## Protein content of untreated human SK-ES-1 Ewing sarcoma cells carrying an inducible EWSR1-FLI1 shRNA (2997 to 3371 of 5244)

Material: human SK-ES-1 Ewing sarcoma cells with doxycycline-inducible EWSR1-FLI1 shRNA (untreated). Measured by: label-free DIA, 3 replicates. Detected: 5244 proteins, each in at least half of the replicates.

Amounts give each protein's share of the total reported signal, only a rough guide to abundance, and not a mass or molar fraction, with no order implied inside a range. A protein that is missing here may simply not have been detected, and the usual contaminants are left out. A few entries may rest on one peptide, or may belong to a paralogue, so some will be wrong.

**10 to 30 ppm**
symbol	description
AAR2	Protein AAR2 homolog
AATF	Protein AATF
ABCB7	Iron-sulfur clusters transporter ABCB7, mitochondrial
ABCC1	Multidrug resistance-associated protein 1
ACOT13	Acyl-coenzyme A thioesterase 13
ADAM10	Disintegrin and metalloproteinase domain-containing protein 10
ADD3	Gamma-adducin
ADPGK	ADP-dependent glucokinase
AK4	Adenylate kinase 4, mitochondrial
AK5	Adenylate kinase isoenzyme 5
AKAP1	A-kinase anchor protein 1, mitochondrial
AKAP17A	A-kinase anchor protein 17A
ALDH1B1	Aldehyde dehydrogenase X, mitochondrial
ALDH1L1	Cytosolic 10-formyltetrahydrofolate dehydrogenase
ALG2	Alpha-1,3/1,6-mannosyltransferase ALG2
ALG5	Dolichyl-phosphate beta-glucosyltransferase
ALG6	Dolichyl pyrophosphate Man9GlcNAc2 alpha-1,3-glucosyltransferase
AMER2	APC membrane recruitment protein 2
ANO6	Anoctamin-6
APOO	MICOS complex subunit MIC26
ARFIP1	Arfaptin-1
ARHGAP30	Rho GTPase-activating protein 30
ARL2	ADP-ribosylation factor-like protein 2
ARL6IP1	ADP-ribosylation factor-like protein 6-interacting protein 1
ARL6IP5	PRA1 family protein 3
ARL8A	ADP-ribosylation factor-like protein 8A
ARMC8	Armadillo repeat-containing protein 8
ARSB	Arylsulfatase B
ASAH1	Acid ceramidase
ASCC1	Activating signal cointegrator 1 complex subunit 1
ASF1B	Histone chaperone ASF1B
ATP4A	Potassium-transporting ATPase alpha chain 1
ATP5MJ	ATP synthase F(0) complex subunit j, mitochondrial
ATP6V1F	V-type proton ATPase subunit F
ATPAF1	ATP synthase mitochondrial F1 complex assembly factor 1
BABAM1	BRISC and BRCA1-A complex member 1
BCKDHB	2-oxoisovalerate dehydrogenase subunit beta, mitochondrial
BNIP1	Vesicle transport protein SEC20
BOLA2	BolA-like protein 2
BUD23	18S rRNA (guanine-N(7))-methyltransferase
C11orf98	Uncharacterized protein C11orf98
CASP2	Caspase-2
CASP6	Caspase-6
CCNB1	G2/mitotic-specific cyclin-B1
CCND1	G1/S-specific cyclin-D1
CD109	CD109 antigen
CD163L1	Scavenger receptor cysteine-rich type 1 protein M160
CD59	CD59 glycoprotein
CD63	CD63 antigen
CDC123	Translation initiation factor eIF2 assembly protein
CDC23	Cell division cycle protein 23 homolog
CDIPT	CDP-diacylglycerol--inositol 3-phosphatidyltransferase
CENPK	Centromere protein K
CEP131	Centrosomal protein of 131 kDa
CEP152	Centrosomal protein of 152 kDa
CEP250	Centrosome-associated protein CEP250
CEP350	Centrosome-associated protein 350
CEPT1	Choline/ethanolaminephosphotransferase 1
CFAP20	Cilia- and flagella-associated protein 20
CHD1	Chromodomain-helicase-DNA-binding protein 1
CHID1	Chitinase domain-containing protein 1
CHRAC1	Chromatin accessibility complex protein 1
CIT	Citron Rho-interacting kinase
CKAP2	Cytoskeleton-associated protein 2
CLGN	Calmegin
CLTCL1	Clathrin heavy chain 2
CNBP	CCHC-type zinc finger nucleic acid binding protein
CNOT10	CCR4-NOT transcription complex subunit 10
CNOT9	CCR4-NOT transcription complex subunit 9
CNP	2',3'-cyclic-nucleotide 3'-phosphodiesterase
COG4	Conserved oligomeric Golgi complex subunit 4
COG5	Conserved oligomeric Golgi complex subunit 5
COQ9	Ubiquinone biosynthesis protein COQ9, mitochondrial
COX7A2L	Cytochrome c oxidase subunit 7A2-like, mitochondrial
CPSF4	Cleavage and polyadenylation specificity factor subunit 4
CSNK1D	Casein kinase I isoform delta
CSTF2T	Cleavage stimulation factor subunit 2 tau variant
CUL7	Cullin-7
CZIB	CXXC motif containing zinc binding protein
DCAF8	DDB1- and CUL4-associated factor 8
DCLK1	Serine/threonine-protein kinase DCLK1
DDX28	Probable ATP-dependent RNA helicase DDX28
DDX49	Probable ATP-dependent RNA helicase DDX49
DHTKD1	2-oxoadipate dehydrogenase complex component E1
DICER1	Endoribonuclease Dicer
DIS3L2	DIS3-like exonuclease 2
DNAAF10	Dynein axonemal assembly factor 10
DPP9	Dipeptidyl peptidase 9
EBP	3-beta-hydroxysteroid-Delta(8),Delta(7)-isomerase
ELMOD2	ELMO domain-containing protein 2
EML1	Echinoderm microtubule-associated protein-like 1
ERBIN	Erbin
ERG28	Ergosterol biosynthetic protein 28 homolog
ERI1	3'-5' exoribonuclease 1
ESYT2	Extended synaptotagmin-2
EXOC3	Exocyst complex component 3
EXOC6	Exocyst complex component 6
EXOSC8	Exosome complex component RRP43
EYA3	Protein phosphatase EYA3
EZH2	Histone-lysine N-methyltransferase EZH2
F10	Coagulation factor X
FAHD1	Oxaloacetate tautomerase FAHD1, mitochondrial
FASTKD2	FAST kinase domain-containing protein 2, mitochondrial
FBXL18	F-box/LRR-repeat protein 18
FHIP2A	FHF complex subunit HOOK interacting protein 2A
FKBP5	Peptidyl-prolyl cis-trans isomerase FKBP5
FNBP1L	Formin-binding protein 1-like
FNTB	Protein farnesyltransferase subunit beta
FOXRED1	FAD-dependent oxidoreductase domain-containing protein 1
FRYL	Protein furry homolog-like
GABPA	GA-binding protein alpha chain
GADD45GIP1	Large ribosomal subunit protein mL64
GALNT1	Polypeptide N-acetylgalactosaminyltransferase 1
GBP2	Guanylate-binding protein 2
GCLC	Glutamate--cysteine ligase catalytic subunit
GCLM	Glutamate--cysteine ligase regulatory subunit
GGCX	Vitamin K-dependent gamma-carboxylase
GGPS1	Geranylgeranyl pyrophosphate synthase
GID8	Glucose-induced degradation protein 8 homolog
GLA	Alpha-galactosidase A
GLYR1	Cytokine-like nuclear factor N-PAC
GMFB	Glia maturation factor beta
GOLM1	Golgi membrane protein 1
GOSR2	Golgi SNAP receptor complex member 2
GPAA1	GPI-anchor transamidase component GPAA1
GPX4	Phospholipid hydroperoxide glutathione peroxidase GPX4
GSTT1	Glutathione S-transferase theta-1
GTF2E2	Transcription initiation factor IIE subunit beta
GTF3C2	General transcription factor 3C polypeptide 2
GTPBP10	GTP-binding protein 10
H3-4	Histone H3.1t
HDDC2	5'-deoxynucleotidase HDDC2
HDHD2	Haloacid dehalogenase-like hydrolase domain-containing protein 2
HEATR3	HEAT repeat-containing protein 3
HEBP1	Heme-binding protein 1
HIF1AN	Hypoxia-inducible factor 1-alpha inhibitor
HINT2	Adenosine 5'-monophosphoramidase HINT2
HIP1	Huntingtin-interacting protein 1
HMCES	Abasic site processing protein HMCES
HMCN1	Hemicentin-1
HMGA2	High mobility group protein HMGI-C
HMOX1	Heme oxygenase 1
HOMER3	Homer protein homolog 3
HSPA6	Heat shock 70 kDa protein 6
HYPK	Huntingtin-interacting protein K
IBA57	Iron-sulfur cluster assembly factor IBA57, mitochondrial
IER3IP1	Immediate early response 3-interacting protein 1
IFIT2	Interferon-induced protein with tetratricopeptide repeats 2
IFT88	Intraflagellar transport protein 88 homolog
IMP3	U3 small nucleolar ribonucleoprotein protein IMP3
IMP4	U3 small nucleolar ribonucleoprotein protein IMP4
INPP4A	Inositol polyphosphate-4-phosphatase type I A
INPP5D	Phosphatidylinositol 3,4,5-trisphosphate 5-phosphatase 1
INTS13	Integrator complex subunit 13
INTS6	Integrator complex subunit 6
IPO13	Importin-13
IST1	IST1 homolog
ITGAV	Integrin alpha-V
ITPK1	Inositol-tetrakisphosphate 1-kinase
ITSN1	Intersectin-1
IVNS1ABP	Influenza virus NS1A-binding protein
IWS1	Protein IWS1 homolog
JAK1	Tyrosine-protein kinase JAK1
JAM3	Junctional adhesion molecule C
KIF15	Kinesin-like protein KIF15
KMT2A	Histone-lysine N-methyltransferase 2A
LARS2	Leucine--tRNA ligase, mitochondrial
LCMT1	Leucine carboxyl methyltransferase 1
LDAH	Lipid droplet-associated hydrolase
LEO1	RNA polymerase-associated protein LEO1
LGALS3BP	Galectin-3-binding protein
LIG3	DNA ligase 3
LIN28B	Protein lin-28 homolog B
LIN7A	Protein lin-7 homolog A
LLPH	Protein LLP homolog
LPP	Lipoma-preferred partner
LRSAM1	E3 ubiquitin-protein ligase LRSAM1
LRWD1	Leucine-rich repeat and WD repeat-containing protein 1
LSM12	Protein LSM12
LTV1	Protein LTV1 homolog
MAD1L1	Mitotic spindle assembly checkpoint protein MAD1
MALSU1	Mitochondrial assembly of ribosomal large subunit protein 1
MAN1B1	Endoplasmic reticulum mannosyl-oligosaccharide 1,2-alpha-mannosidase
MAPRE2	Microtubule-associated protein RP/EB family member 2
MARK2	Serine/threonine-protein kinase MARK2
MCAT	Malonyl-CoA-acyl carrier protein transacylase, mitochondrial
MCM3AP	Germinal-center associated nuclear protein
MGMT	Methylated-DNA--protein-cysteine methyltransferase
MLF2	Myeloid leukemia factor 2
MMAA	Methylmalonic aciduria type A protein, mitochondrial
MMP14	Matrix metalloproteinase-14
MMRN2	Multimerin-2
MOB4	MOB-like protein phocein
MORF4L1	Mortality factor 4-like protein 1
MPEG1	Macrophage-expressed gene 1 protein
MRPL43	Large ribosomal subunit protein mL43
MRPL47	Large ribosomal subunit protein uL29m
MRPS10	Small ribosomal subunit protein uS10m
MRPS11	Small ribosomal subunit protein uS11m
MRPS14	Small ribosomal subunit protein uS14m
MRPS15	Small ribosomal subunit protein uS15m
MRPS25	Small ribosomal subunit protein mS25
MRPS30	Large ribosomal subunit protein mL65
MRPS6	Small ribosomal subunit protein bS6m
MRRF	Ribosome-recycling factor, mitochondrial
MT-ATP8	ATP synthase F(0) complex subunit 8
MT-ND5	NADH-ubiquinone oxidoreductase chain 5
MTMR1	Phosphatidylinositol-3-phosphate phosphatase MTMR1
MYADM	Myeloid-associated differentiation marker
MYCBP2	E3 ubiquitin-protein ligase MYCBP2
MYO18A	Unconventional myosin-XVIIIa
MYO5A	Unconventional myosin-Va
NAB2	NGFI-A-binding protein 2
NAPG	Gamma-soluble NSF attachment protein
NBN	Nibrin
NCAPG2	Condensin-2 complex subunit G2
NCK1	SH2/SH3 adapter protein NCK1
NCS1	Neuronal calcium sensor 1
NDRG2	Protein NDRG2
NDUFA2	NADH dehydrogenase [ubiquinone] 1 alpha subcomplex subunit 2
NDUFAF4	NADH dehydrogenase [ubiquinone] 1 alpha subcomplex assembly factor 4
NDUFB6	NADH dehydrogenase [ubiquinone] 1 beta subcomplex subunit 6
NEDD1	Protein NEDD1
NEDD8	Ubiquitin-like protein NEDD8
NEFH	Neurofilament heavy polypeptide
NIN	Ninein
NPC2	NPC intracellular cholesterol transporter 2
NUBP1	Cytosolic Fe-S cluster assembly factor NUBP1
NUDT2	Bis(5'-nucleosyl)-tetraphosphatase [asymmetrical]
NUDT3	Diphosphoinositol polyphosphate phosphohydrolase 1
OCIAD2	OCIA domain-containing protein 2
OGFOD1	Prolyl 3-hydroxylase OGFOD1
OVCA2	Esterase OVCA2
P4HA2	Prolyl 4-hydroxylase subunit alpha-2
PAXBP1	PAX3- and PAX7-binding protein 1
PBXIP1	Pre-B-cell leukemia transcription factor-interacting protein 1
PCBD1	Pterin-4-alpha-carbinolamine dehydratase
PCK2	Phosphoenolpyruvate carboxykinase [GTP], mitochondrial
PDHX	Pyruvate dehydrogenase protein X component, mitochondrial
PDXP	Chronophin
PEX11B	Peroxisomal membrane protein 11B
PHF23	PHD finger protein 23
PHF5A	PHD finger-like domain-containing protein 5A
PHKA2	Phosphorylase b kinase regulatory subunit alpha, liver isoform
PI4KB	Phosphatidylinositol 4-kinase beta
PIGU	GPI-anchor transamidase component PIGU
PLCH1	1-phosphatidylinositol 4,5-bisphosphate phosphodiesterase eta-1
PLCH2	1-phosphatidylinositol 4,5-bisphosphate phosphodiesterase eta-2
PLP2	Proteolipid protein 2
PLXDC2	Plexin domain-containing protein 2
POLR1E	DNA-directed RNA polymerase I subunit RPA49
POLR1F	DNA-directed RNA polymerase I subunit RPA43
POLR2G	DNA-directed RNA polymerase II subunit RPB7
POLR3D	DNA-directed RNA polymerase III subunit RPC4
PPFIBP1	Liprin-beta-1
PPIE	Peptidyl-prolyl cis-trans isomerase E
PPM1A	Protein phosphatase 1A
PPOX	Protoporphyrinogen oxidase
PPP2R5C	Serine/threonine-protein phosphatase 2A 56 kDa regulatory subunit gamma isoform
PRKAR2B	cAMP-dependent protein kinase type II-beta regulatory subunit
PRKCD	Protein kinase C delta type
PRUNE1	Exopolyphosphatase PRUNE1
PSMC3IP	Homologous-pairing protein 2 homolog
PTGIS	Prostacyclin synthase
PUM2	Pumilio homolog 2
PYGL	Glycogen phosphorylase, liver form
QRICH1	Transcriptional regulator QRICH1
RAB23	Ras-related protein Rab-23
RAB4A	Ras-related protein Rab-4A
RABEP2	Rab GTPase-binding effector protein 2
RACGAP1	Rac GTPase-activating protein 1
RALBP1	RalA-binding protein 1
RANBP9	Ran-binding protein 9
RAP1B	Ras-related protein Rap-1b
RAP1GAP	Rap1 GTPase-activating protein 1
RAP2B	Ras-related protein Rap-2b
RAPGEF6	Rap guanine nucleotide exchange factor 6
RBM19	Probable RNA-binding protein 19
RCC1L	RCC1-like G exchanging factor-like protein
RDH14	Retinol dehydrogenase 14
RENBP	N-acylglucosamine 2-epimerase
RHOB	Rho-related GTP-binding protein RhoB
RHOC	Rho-related GTP-binding protein RhoC
RIDA	2-iminobutanoate/2-iminopropanoate deaminase
RIOK1	Serine/threonine-protein kinase RIO1
RIOK2	Serine/threonine-protein kinase RIO2
RSL24D1	Probable ribosome biogenesis protein RLP24
RSRC2	Arginine/serine-rich coiled-coil protein 2
SAMD1	Sterile alpha motif domain-containing protein 1
SARM1	NAD(+) hydrolase SARM1
SCAF8	SR-related and CTD-associated factor 8
SCARB1	Scavenger receptor class B member 1
SCFD2	Sec1 family domain-containing protein 2
SCO2	Protein SCO2 homolog, mitochondrial
SEPTIN8	Septin-8
SERINC1	Serine incorporator 1
SETD3	Actin-histidine N-methyltransferase
SFXN3	Sideroflexin-3
SHOC2	Leucine-rich repeat protein SHOC-2
SHPK	Sedoheptulokinase
SIPA1	Signal-induced proliferation-associated protein 1
SLC25A12	Electrogenic aspartate/glutamate antiporter SLC25A12, mitochondrial
SLC30A7	Zinc transporter 7
SMC5	Structural maintenance of chromosomes protein 5
SMG8	Nonsense-mediated mRNA decay factor SMG8
SMN1	Survival motor neuron protein
SMPD4	Sphingomyelin phosphodiesterase 4
SNF8	Vacuolar-sorting protein SNF8
SNRPC	U1 small nuclear ribonucleoprotein C
SOAT1	Sterol O-acyltransferase 1
SPG21	Maspardin
SPIN1	Spindlin-1
SPRYD4	SPRY domain-containing protein 4
SRD5A3	Polyprenal reductase
SRP19	Signal recognition particle 19 kDa protein
STAMBP	STAM-binding protein
STK39	STE20/SPS1-related proline-alanine-rich protein kinase
STMN2	Stathmin-2
STX8	Syntaxin-8
STXBP3	Syntaxin-binding protein 3
SUGP1	SURP and G-patch domain-containing protein 1
SUMO1	Small ubiquitin-related modifier 1
SUN1	SUN domain-containing protein 1
SURF1	Surfeit locus protein 1
TAF5	Transcription initiation factor TFIID subunit 5
TAF6	Transcription initiation factor TFIID subunit 6
TBCC	Tubulin-specific chaperone C
TBK1	Serine/threonine-protein kinase TBK1
TBL1X	F-box-like/WD repeat-containing protein TBL1X
TEX264	Testis-expressed protein 264
TFB1M	Dimethyladenosine transferase 1, mitochondrial
TIPARP	Protein mono-ADP-ribosyltransferase TIPARP
TLN2	Talin-2
TMA16	Translation machinery-associated protein 16
TMEM119	Transmembrane protein 119
TMEM160	Transmembrane protein 160
TMEM87A	Transmembrane protein 87A
TMT1A	Thiol S-methyltransferase TMT1A
TOMM7	Mitochondrial import receptor subunit TOM7 homolog
TP53RK	EKC/KEOPS complex subunit TP53RK
TPP1	Tripeptidyl-peptidase 1
TSEN15	tRNA-splicing endonuclease subunit Sen15
TTC27	Tetratricopeptide repeat protein 27
TTC5	Tetratricopeptide repeat protein 5
TUBGCP2	Gamma-tubulin complex component 2
TUBGCP6	Gamma-tubulin complex component 6
TXLNA	Alpha-taxilin
UBA5	Ubiquitin-like modifier-activating enzyme 5
UBE2D3	Ubiquitin-conjugating enzyme E2 D3
UBE2R2	Ubiquitin-conjugating enzyme E2 R2
UBE3C	Ubiquitin-protein ligase E3C
UBQLN1	Ubiquilin-1
UBQLN4	Ubiquilin-4
UCK2	Uridine-cytidine kinase 2
UPF3B	Regulator of nonsense transcripts 3B
UQCRB	Cytochrome b-c1 complex subunit 7
USP19	Ubiquitin carboxyl-terminal hydrolase 19
VAV1	Proto-oncogene vav
VCAN	Versican core protein
VIL1	Villin-1
VMP1	Vacuole membrane protein 1
VPS18	Vacuolar protein sorting-associated protein 18 homolog
VPS39	Vam6/Vps39-like protein
WDR45B	WD repeat domain phosphoinositide-interacting protein 3
WDR75	WD repeat-containing protein 75
WRNIP1	ATPase WRNIP1
XPNPEP3	Xaa-Pro aminopeptidase 3
ZBED1	E3 SUMO-protein ligase ZBED1
ZBTB11	Zinc finger and BTB domain-containing protein 11
ZCCHC3	Zinc finger CCHC domain-containing protein 3
ZCCHC8	Zinc finger CCHC domain-containing protein 8
ZMYM4	Zinc finger MYM-type protein 4
ZNF385A	Zinc finger protein 385A
ZNF428	Zinc finger protein 428
ZNF444	Zinc finger protein 444